**Mitomycin C exposure and phosphatidylinositol species in mouse NIH-3T3 fibroblasts (48 h)**

Mouse NIH-3T3 fibroblasts were treated with mitomycin C, a DNA cross-linking agent, or with DMSO vehicle for 48 hours. Targeted LC-MS/MS was then used to measure phosphatidylinositol molecular species.

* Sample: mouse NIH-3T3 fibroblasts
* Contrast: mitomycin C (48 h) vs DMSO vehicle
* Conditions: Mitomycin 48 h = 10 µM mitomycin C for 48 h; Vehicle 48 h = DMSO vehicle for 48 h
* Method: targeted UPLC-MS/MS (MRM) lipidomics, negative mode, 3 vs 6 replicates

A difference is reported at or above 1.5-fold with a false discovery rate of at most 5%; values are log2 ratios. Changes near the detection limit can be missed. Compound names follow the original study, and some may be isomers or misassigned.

Of 12 compounds tested, 2 were higher and none lower in “Mitomycin 48 h” than in “Vehicle 48 h”.

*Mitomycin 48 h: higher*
* PI 18:0_22:5 — +0.9, 3/3 agree
* PI 18:0_20:3 — +0.6, 3/3 agree

Two species rise, both stearate-containing polyunsaturated species: PI 18:0_22:5 and PI 18:0_20:3.